# Rattus norvegicus Cnn2 (Calponin)

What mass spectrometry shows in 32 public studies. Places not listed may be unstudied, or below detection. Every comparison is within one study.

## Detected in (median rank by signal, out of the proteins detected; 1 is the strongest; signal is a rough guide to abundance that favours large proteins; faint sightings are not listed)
- bone marrow mesenchymal stromal cells | no. 310 of 7300 (1 study)
- kidney tubules | no. 510 of 5900 (1 study)
- cardiac fibroblasts | no. 420 of 2800 (1 study)
- blood | no. 300 of 1400 (1 study)
- NR8383 cells | no. 700 of 6000 (1 study)
- primitive heart tube | no. 790 of 7100 (1 study)
- lung | no. 830 of 7600 (2 studies, 750 to 900)
- glomerulus | no. 830 of 6200 (1 study)
- astrocytes | no. 510 of 2200 (2 studies, 130 to 880)
- thymus | no. 860 of 3800 (1 study)
- RCS cells | no. 900 of 3400 (1 study)
- cardiomyocytes | no. 1000 of 4200 (2 studies, 910 to 1100)
- heart primordium | no. 1400 of 7200 (1 study)
- cardiomyocyte-neuron co-culture | no. 990 of 2500 (1 study)
- colon | no. 1100 of 1800 (1 study)
- Sertoli cells | no. 1700 of 4400 (1 study)
- R28 cells | no. 1700 of 4200 (1 study)
- kidney | no. 2300 of 7300 (3 studies, 1300 to 3000)
- ovary | no. 1600 of 2400 (1 study)
- skeletal muscle | no. 2000 of 3400 (1 study)
- atrial cardiomyocytes | no. 2700 of 4400 (1 study)
- neurointermediate lobe of pituitary | no. 3500 of 7400 (2 studies, 3300 to 3700)
- heart | no. 3400 of 6500 (2 studies, 3000 to 3700)
- left atrium | no. 3300 of 5600 (1 study)
- spinal cord | no. 3900 of 6900 (2 studies, 3600 to 4200)
- right ventricle | no. 3600 of 5300 (1 study)
- right atrium | no. 3900 of 5700 (1 study)

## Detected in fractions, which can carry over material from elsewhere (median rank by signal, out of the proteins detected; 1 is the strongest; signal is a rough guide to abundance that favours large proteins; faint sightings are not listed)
- cardiomyocytes, membranes and myofilaments | no. 200 of 1500 (1 study)
- L6 myoblasts, membranes | no. 1700 of 6200 (1 study)

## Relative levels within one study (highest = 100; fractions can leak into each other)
- lung 100, skeletal muscle 32, kidney 31, testis 9
- microvascular fragment spheroids 100, tumor cell spheroids 98, angiotumoroids 32

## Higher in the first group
- hippocampus of 8.5-month-old male rats; NHE6 knockout vs wild type: 1.4-fold (n=7)

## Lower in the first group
- angiotumoroids of primary rat breast tumor cells co-cultured with adipose-derived microvascular fragments in low-attachment culture vs spheroids of primary rat breast tumor cells grown in low-attachment culture; angiotumoroid (tumor cells plus microvascular fragments) vs tumor cell spheroid: 2.9-fold (n=4)
- angiotumoroids of primary rat breast tumor cells co-cultured with adipose-derived microvascular fragments in low-attachment culture vs spheroids of rat adipose-derived microvascular fragments grown in low-attachment culture; angiotumoroid (tumor cells plus microvascular fragments) vs microvascular fragment spheroid: 3.1-fold (n=4)
- membrane-enriched fraction of rat L6 myoblast cell line differentiated into myotubes; 3 days of differentiation vs undifferentiated myoblasts: 1.4-fold (n=3)
- membrane-enriched fraction of rat L6 myoblast cell line differentiated into myotubes; 7-day myotubes vs undifferentiated myoblasts: 1.8-fold (n=3)
- rat alveolar macrophage NR8383 cells; iE-DAP with CDX vs iE-DAP alone: 1.7-fold (n=4)
- primary cells from DMBA-induced mammary tumours of female Wistar rats, expanded in culture; 3D spheroid culture vs 2D monolayer culture: 2.6-fold (n=5)

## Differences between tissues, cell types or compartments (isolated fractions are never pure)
- Rattus norvegicus; C6 glioma cells vs astrocytes: 3.5-fold lower (n=11)
- Rattus norvegicus; cardiac fibroblasts vs cardiomyocytes: 2.8-fold higher (n=3)
- Rattus norvegicus; lung vs kidney: 3-fold higher (n=4)
- Rattus norvegicus; testis vs kidney: 3.3-fold lower (n=4)